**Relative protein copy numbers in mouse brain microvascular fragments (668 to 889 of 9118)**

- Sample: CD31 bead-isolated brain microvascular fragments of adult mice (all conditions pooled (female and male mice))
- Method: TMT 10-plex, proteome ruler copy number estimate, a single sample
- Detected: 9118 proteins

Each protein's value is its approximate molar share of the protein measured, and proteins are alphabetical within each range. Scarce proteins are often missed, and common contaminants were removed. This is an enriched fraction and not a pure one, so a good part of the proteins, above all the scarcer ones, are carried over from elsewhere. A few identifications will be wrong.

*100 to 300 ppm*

| Gene | Description | Usual location |
| --- | --- | --- |
| Acaa1a | 3-ketoacyl-CoA thiolase A, peroxisomal | peroxisome |
| Acad9 | Complex I assembly factor ACAD9, mitochondrial | mitochondrion |
| Acads | Short-chain specific acyl-CoA dehydrogenase, mitochondrial | mitochondrion |
| Acadsb | Short/branched chain specific acyl-CoA dehydrogenase, mitochondrial | mitochondrion |
| Acot9 | Acyl-coenzyme A thioesterase 9, mitochondrial | mitochondrion |
| Adam17 | a disintegrin and metallopeptidase domain 17 |  |
| Add1 | Alpha-adducin | cytoplasm and cytoskeleton |
| Ahsa1 | Activator of 90 kDa heat shock protein ATPase homolog 1 | cytoplasm and cytosol |
| Aifm1 | Apoptosis-inducing factor 1, mitochondrial | mitochondrion and cytoplasm |
| Akr1b1 | Aldo-keto reductase family 1 member B1 | cytoplasm |
| Aldh1a1 | Aldehyde dehydrogenase 1A1 | cytoplasm and cytosol |
| Aldh3a2 | Aldehyde dehydrogenase family 3 member A2 | membrane and microsome membrane |
| Aldh7a1 | Alpha-aminoadipic semialdehyde dehydrogenase | cytoplasm and cytosol |
| Anp32b | Acidic leucine-rich nuclear phosphoprotein 32 family member B | nucleus |
| Anp32e | Acidic leucine-rich nuclear phosphoprotein 32 family member E | cytoplasm and nucleus |
| Anxa1 | Annexin A1 | nucleus and cytoplasm |
| Ap1m1 | AP-1 complex subunit mu-1 | Golgi and cytoplasmic vesicle |
| Ap2b1 | AP-2 complex subunit beta | cell membrane and membrane |
| Apex1 | DNA repair nuclease/redox regulator APEX1 | nucleus and nucleolus |
| Apmap | Adipocyte plasma membrane-associated protein | membrane |
| Arpc3 | Actin-related protein 2/3 complex subunit 3 | cytoplasm and cytoskeleton |
| Atp1a3 | Sodium/potassium-transporting ATPase subunit alpha-3 | cell membrane |
| Atp2a2 | Sarcoplasmic/endoplasmic reticulum calcium ATPase 2 | endoplasmic reticulum and sarcoplasmic reticulum membrane |
| Atp5me | ATP synthase F(0) complex subunit e, mitochondrial | mitochondrion |
| Atp6v1e1 | V-type proton ATPase subunit E 1 | apical cell membrane and cytoplasmic vesicle |
| Bcap29 | B-cell receptor-associated protein 29 | endoplasmic reticulum |
| Blvra | Biliverdin reductase A | cytoplasm and cytosol |
| Bst2 | Bone marrow stromal antigen 2 | Golgi and cell membrane |
| C1qbp | complement component 1, q subcomponent binding protein |  |
| Cab39 | Calcium-binding protein 39 | cytoplasm |
| Calu | Calumenin | endoplasmic reticulum and Golgi |
| Casq2 | Calsequestrin-2 | sarcoplasmic reticulum lumen |
| Cat | Catalase | peroxisome |
| Cavin3 | Caveolae-associated protein 3 | cytoplasm and cytosol |
| Cbx5 | Chromobox protein homolog 5 | nucleus and chromosome |
| Ccdc91 | Coiled-coil domain-containing protein 91 | membrane and Golgi |
| Cct2 | T-complex protein 1 subunit beta | cytoplasm |
| Cct4 | T-complex protein 1 subunit delta | cytoplasm and melanosome |
| Cd81 | CD81 antigen | cell membrane and basolateral cell membrane |
| Ceacam1 | CEA cell adhesion molecule 1 |  |
| Cfl2 | Cofilin-2 | nucleus and cytoplasm |
| Ckap4 | Cytoskeleton-associated protein 4 | endoplasmic reticulum and cell membrane |
| Cmas | cytidine monophospho-N-acetylneuraminic acid synthetase |  |
| Cmpk2 | UMP-CMP kinase 2, mitochondrial | mitochondrion |
| Cmtm5 | CKLF-like MARVEL transmembrane domain containing 5 |  |
| Cnih4 | cornichon family AMPA receptor auxiliary protein 4 |  |
| Cnpy2 | canopy FGF signaling regulator 2 |  |
| Comt | Catechol O-methyltransferase | cytoplasm and cell membrane |
| Coro1b | Coronin-1B | cytoplasm and cytoskeleton |
| Cpne3 | Copine-3 | nucleus and cytoplasm |
| Cpt1a | Carnitine O-palmitoyltransferase 1, liver isoform | mitochondrion |
| Crat | carnitine acetyltransferase |  |
| Crybb1 | Beta-crystallin B1 |  |
| Ctnna2 | Catenin alpha-2 | cell membrane and cytoplasm |
| Cttn | Src substrate cortactin | cytoplasm and cytoskeleton |
| Cycs | Cytochrome c, somatic | mitochondrion |
| Cyrib | CYFIP-related Rac1 interactor B | membrane and mitochondrion |
| Ddx6 | Probable ATP-dependent RNA helicase DDX6 | cytoplasm and p-body |
| Dhrs1 | Dehydrogenase/reductase SDR family member 1 | endoplasmic reticulum |
| Dnpep | Aspartyl aminopeptidase | cytoplasm |
| Drg2 | Developmentally-regulated GTP-binding protein 2 | nucleus and cytoplasm |
| Efhd2 | EF hand domain containing 2 |  |
| Eif1b | eukaryotic translation initiation factor 1B |  |
| Eif2b1 | Translation initiation factor eIF2B subunit alpha | cytoplasm and cytosol |
| Eif2s1 | Eukaryotic translation initiation factor 2 subunit 1 | cytoplasm and stress granule |
| Eif3g | Eukaryotic translation initiation factor 3 subunit G | cytoplasm and nucleus |
| Eif3i | Eukaryotic translation initiation factor 3 subunit I | cytoplasm |
| Eif4h | Eukaryotic translation initiation factor 4H | cytoplasm and perinuclear region |
| Eloc | elongin C |  |
| Emd | Emerin | nucleus |
| Eml2 | Echinoderm microtubule-associated protein-like 2 | cytoplasm and cytoskeleton |
| Eno2 | Gamma-enolase | cytoplasm and cell membrane |
| Enpep | Glutamyl aminopeptidase | cell membrane |
| Entpd1 | Ectonucleoside triphosphate diphosphohydrolase 1 | membrane and caveola |
| Fblim1 | Filamin-binding LIM protein 1 | cell junction and focal adhesion |
| Fh | Fumarate hydratase, mitochondrial | mitochondrion and cytoplasm |
| Fhl3 | Four and a half LIM domains protein 3 | nucleus and cytoplasm |
| Fkbp4 | Peptidyl-prolyl cis-trans isomerase FKBP4 | cytoplasm and cytosol |
| Ftl1 | ferritin light polypeptide 1 |  |
| Gbp2 | Guanylate-binding protein 2 | cytoplasmic vesicle membrane and Golgi |
| Ggt5 | Glutathione hydrolase 5 proenzyme | membrane |
| Gh1 | Somatotropin | secreted |
| Glrx5 | Glutaredoxin-related protein 5, mitochondrial | mitochondrion |
| Gltp | glycolipid transfer protein |  |
| Gnai3 | Guanine nucleotide-binding protein G(i) subunit alpha-3 | cytoplasm and cell membrane |
| Gpm6a | Neuronal membrane glycoprotein M6-a | cell membrane and cell projection |
| Gpm6b | Neuronal membrane glycoprotein M6-b | membrane and cell membrane |
| Hibch | 3-hydroxyisobutyryl-CoA hydrolase, mitochondrial | mitochondrion |
| Hmgn2 | Non-histone chromosomal protein HMG-17 | nucleus and cytoplasm |
| Hnrnpdl | heterogeneous nuclear ribonucleoprotein D-like |  |
| Hnrnph1 | Heterogeneous nuclear ribonucleoprotein H | nucleus and nucleoplasm |
| Hnrnph2 | Heterogeneous nuclear ribonucleoprotein H2 | nucleus and nucleoplasm |
| Hnrnpr | heterogeneous nuclear ribonucleoprotein R |  |
| Hnrnpul2 | Heterogeneous nuclear ribonucleoprotein U-like protein 2 | nucleus |
| Hsd17b4 | Peroxisomal multifunctional enzyme type 2 | peroxisome |
| Hsdl2 | Hydroxysteroid dehydrogenase-like protein 2 | peroxisome and mitochondrion |
| Hyou1 | Hypoxia up-regulated protein 1 | endoplasmic reticulum |
| Idh3b | isocitrate dehydrogenase 3 (NAD+) beta |  |
| Kank3 | KN motif and ankyrin repeat domain-containing protein 3 |  |
| Kars1 | Lysine--tRNA ligase | cytoplasm and cytosol |
| Kdm3b | Lysine-specific demethylase 3B | nucleus |
| Kpnb1 | Importin subunit beta-1 | cytoplasm and nucleus |
| Lamb1 | Laminin subunit beta-1 | secreted and extracellular space |
| Lgals1 | Galectin-1 | secreted and extracellular space |
| Lman1 | Protein ERGIC-53 | endoplasmic reticulum and Golgi |
| Lman2 | Vesicular integral-membrane protein VIP36 | Golgi |
| Lrpap1 | Alpha-2-macroglobulin receptor-associated protein | rough endoplasmic reticulum lumen and endoplasmic reticulum |
| Lrrc59 | Leucine-rich repeat-containing protein 59 | microsome membrane and endoplasmic reticulum |
| Lypla1 | lysophospholipase 1 |  |
| Macroh2a1 | Core histone macro-H2A.1 | nucleus and chromosome |
| Map2k1 | Dual specificity mitogen-activated protein kinase kinase 1 | cytoplasm and cytoskeleton |
| Mapre1 | Microtubule-associated protein RP/EB family member 1 | cytoplasm and cytoskeleton |
| Mlc1 | Membrane protein MLC1 | membrane and cell membrane |
| Mpc1 | mitochondrial pyruvate carrier 1 |  |
| Myo1d | Unconventional myosin-Id | cytoplasm and perikaryon |
| Nans | N-acetylneuraminate-9-phosphate synthase | cytoplasm |
| Naxd | NAD(P)HX dehydratase |  |
| Ndrg1 | Protein NDRG1 | cytoplasm and cytosol |
| Ndufa13 | NADH dehydrogenase [ubiquinone] 1 alpha subcomplex subunit 13 | mitochondrion and nucleus |
| Ndufs1 | NADH-ubiquinone oxidoreductase 75 kDa subunit, mitochondrial | mitochondrion |
| Ndufs2 | NADH dehydrogenase [ubiquinone] iron-sulfur protein 2, mitochondrial | mitochondrion |
| Ndufs4 | NADH:ubiquinone oxidoreductase core subunit S4 |  |
| Nherf1 | Na(+)/H(+) exchange regulatory cofactor NHE-RF1 | cytoplasm and apical cell membrane |
| Nqo2 | Ribosyldihydronicotinamide dehydrogenase [quinone] | cytoplasm |
| Nsf | Vesicle-fusing ATPase | cytoplasm |
| Nsfl1c | NSFL1 cofactor p47 | nucleus and Golgi |
| Nudc | Nuclear migration protein nudC | cytoplasm and cytoskeleton |
| Pabpc1 | Polyadenylate-binding protein 1 | cytoplasm and stress granule |
| Pccb | Propionyl-CoA carboxylase beta chain, mitochondrial | mitochondrion |
| Pcna | Proliferating cell nuclear antigen | nucleus |
| Pdap1 | 28 kDa heat- and acid-stable phosphoprotein |  |
| Pdcd6 | Programmed cell death protein 6 | endoplasmic reticulum and cytoplasmic vesicle |
| Pfkm | ATP-dependent 6-phosphofructokinase, muscle type | cytoplasm and cell projection |
| Pgm1 | Phosphoglucomutase-1 | cytoplasm |
| Pgm5 | Phosphoglucomutase-like protein 5 | cell junction and adherens junction |
| Pgrmc2 | Membrane-associated progesterone receptor component 2 | membrane and nucleus |
| Phgdh | D-3-phosphoglycerate dehydrogenase |  |
| Phpt1 | 14 kDa phosphohistidine phosphatase | cytoplasm |
| Pitpnb | Phosphatidylinositol transfer protein beta isoform | Golgi and endoplasmic reticulum |
| Pkm | Pyruvate kinase PKM | cytoplasm and nucleus |
| Plcd3 | 1-phosphatidylinositol 4,5-bisphosphate phosphodiesterase delta-3 | membrane and cytoplasm |
| Plscr3 | Phospholipid scramblase 3 | mitochondrion and nucleus |
| Pmm2 | Phosphomannomutase 2 | cytoplasm |
| Ppm1g | Protein phosphatase 1G | nucleus and membrane |
| Prpf31 | U4/U6 small nuclear ribonucleoprotein Prp31 | nucleus and cajal body |
| Psma6 | Proteasome subunit alpha type-6 | cytoplasm and nucleus |
| Psmb4 | Proteasome subunit beta type-4 | cytoplasm and nucleus |
| Psmc1 | 26S proteasome regulatory subunit 4 | cytoplasm and nucleus |
| Psmc5 | 26S proteasome regulatory subunit 8 | cytoplasm and nucleus |
| Psmc6 | 26S proteasome regulatory subunit 10B | cytoplasm and nucleus |
| Psmd11 | 26S proteasome non-ATPase regulatory subunit 11 |  |
| Psmd13 | 26S proteasome non-ATPase regulatory subunit 13 |  |
| Ptgr3 | Prostaglandin reductase-3 | peroxisome |
| Pygb | Glycogen phosphorylase, brain form |  |
| Rab3a | Ras-related protein Rab-3A | cytoplasm and cytosol |
| Rab5b | Ras-related protein Rab-5B | cell membrane and early endosome membrane |
| Raly | RNA-binding protein Raly | nucleus |
| Rasip1 | Ras-interacting protein 1 | cytoplasm and perinuclear region |
| Rbbp7 | Histone-binding protein RBBP7 | nucleus |
| Rbbp9 | Serine hydrolase RBBP9 |  |
| Rida | 2-iminobutanoate/2-iminopropanoate deaminase | cytoplasm and nucleus |
| Rnh1 | Ribonuclease inhibitor | cytoplasm and nucleus |
| Rpl24 | Large ribosomal subunit protein eL24 | cytoplasm |
| Rpl32 | Large ribosomal subunit protein eL32 | cytoplasm |
| Rps7 | Small ribosomal subunit protein eS7 | cytoplasm and cytoskeleton |
| Rras2 | Ras-related protein R-Ras2 | cell membrane and Golgi |
| Ruvbl1 | RuvB-like 1 | nucleus and nucleoplasm |
| S100a13 | Protein S100-A13 | cytoplasm and secreted |
| Sae1 | SUMO-activating enzyme subunit 1 | nucleus |
| Sar1b | Small COPII coat GTPase SAR1B | endoplasmic reticulum and Golgi |
| Sec13 | Protein SEC13 homolog | cytoplasmic vesicle and copii-coated vesicle membrane |
| Septin5 | Septin-5 | cytoplasm and cytoskeleton |
| Serpinb6b | serine (or cysteine) peptidase inhibitor, clade B, member 6b |  |
| Sfxn1 | Sideroflexin-1 | mitochondrion |
| Sfxn5 | sideroflexin 5 |  |
| Slc25a24 | Mitochondrial adenyl nucleotide antiporter SLC25A24 | mitochondrion |
| Smap | Small acidic protein |  |
| Snap23 | Synaptosomal-associated protein 23 | cell membrane and synapse |
| Snrpf | Small nuclear ribonucleoprotein F | cytoplasm and cytosol |
| Snrpg | Small nuclear ribonucleoprotein G | cytoplasm and cytosol |
| Snta1 | syntrophin, acidic 1 |  |
| Snx2 | Sorting nexin-2 | early endosome membrane and cell projection |
| Snx3 | sorting nexin 3 |  |
| Snx5 | Sorting nexin-5 | endosome and early endosome |
| Spcs1 | signal peptidase complex subunit 1 homolog (S. cerevisiae) |  |
| Spock2 | Testican-2 | secreted and extracellular space |
| Spr | sepiapterin reductase |  |
| Sptbn1 | Spectrin beta chain, non-erythrocytic 1 | cytoplasm and cytoskeleton |
| Sqor | Sulfide:quinone oxidoreductase, mitochondrial | mitochondrion |
| Srprb | Signal recognition particle receptor subunit beta | endoplasmic reticulum |
| Stip1 | Stress-induced-phosphoprotein 1 | cytoplasm and nucleus |
| Stx1a | Syntaxin-1A | cytoplasmic vesicle and secretory vesicle |
| Suclg2 | Succinate--CoA ligase [GDP-forming] subunit beta, mitochondrial | mitochondrion |
| Swap70 | Switch-associated protein 70 | cytoplasm and cell membrane |
| Syt1 | Synaptotagmin-1 | cytoplasmic vesicle and secretory vesicle membrane |
| Tax1bp3 | Tax1-binding protein 3 | cytoplasm and nucleus |
| Tbcb | Tubulin-folding cofactor B | cytoplasm and cytoskeleton |
| Tdrp | Testis development-related protein | nucleus and cytoplasm |
| Tfg | Trk-fused gene |  |
| Tgtp2 | T cell specific GTPase 2 |  |
| Timm44 | Mitochondrial import inner membrane translocase subunit TIM44 | mitochondrion |
| Timm50 | Mitochondrial import inner membrane translocase subunit TIM50 | mitochondrion |
| Tjp2 | tight junction protein 2 |  |
| Tmed2 | transmembrane p24 trafficking protein 2 |  |
| Tmx1 | Thioredoxin-related transmembrane protein 1 | endoplasmic reticulum and mitochondrion |
| Trappc1 | Trafficking protein particle complex subunit 1 | Golgi and endoplasmic reticulum |
| Tspan7 | tetraspanin 7 |  |
| Ttr | Transthyretin | secreted |
| Tuba4a | Tubulin alpha-4A chain | cytoplasm and cytoskeleton |
| Twf1 | Twinfilin-1 | cytoplasm and cytoskeleton |
| Txnl1 | Thioredoxin-like protein 1 | cytoplasm and nucleus |
| Uba2 | SUMO-activating enzyme subunit 2 | cytoplasm and nucleus |
| Ubap2 | ubiquitin-associated protein 2 |  |
| Ufc1 | Ubiquitin-fold modifier-conjugating enzyme 1 |  |
| Ufm1 | Ubiquitin-fold modifier 1 | nucleus and cytoplasm |
| Ugp2 | UTP--glucose-1-phosphate uridylyltransferase | cytoplasm |
| Vash1 | Tubulinyl-Tyr carboxypeptidase 1 | cytoplasm and secreted |
| Vps26a | Vacuolar protein sorting-associated protein 26A | cytoplasm and endosome membrane |
| Wars1 | Tryptophan--tRNA ligase, cytoplasmic | cytoplasm |
| Zbtb10 | zinc finger and BTB domain containing 10 |  |
| Zmiz1 | Zinc finger MIZ domain-containing protein 1 | nucleus and nucleoplasm |
| Zyx | Zyxin | cytoplasm and cytoskeleton |